== Nsd3 (Nuclear receptor binding SET domain protein 3), Rattus norvegicus ==

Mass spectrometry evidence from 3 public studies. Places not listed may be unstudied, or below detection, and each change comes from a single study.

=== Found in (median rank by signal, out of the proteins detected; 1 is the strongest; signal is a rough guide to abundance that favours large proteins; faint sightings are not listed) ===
- INS-1E cells — rank 5000 of 10000 (1 study)
- primitive heart tube — rank 4600 of 7100 (1 study)
- neurointermediate lobe of pituitary — rank 4700 of 7000 (1 study)

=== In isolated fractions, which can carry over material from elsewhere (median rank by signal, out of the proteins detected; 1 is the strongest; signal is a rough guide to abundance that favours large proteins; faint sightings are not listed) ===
- INS-1E cells, nucleus — rank 1700 of 9300 (1 study)
- INS-1E cells, membranes — rank 2500 of 9300 (1 study)

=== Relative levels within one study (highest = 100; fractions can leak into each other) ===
- fractions of INS-1E cells: nucleus 100, membranes 46, whole 15

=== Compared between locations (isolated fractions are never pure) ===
- Rattus norvegicus INS-1E cells | membrane fraction vs total lysate | 2.5x higher (n=3)
- Rattus norvegicus INS-1E cells | nucleus vs total lysate | 6.4x higher (n=3)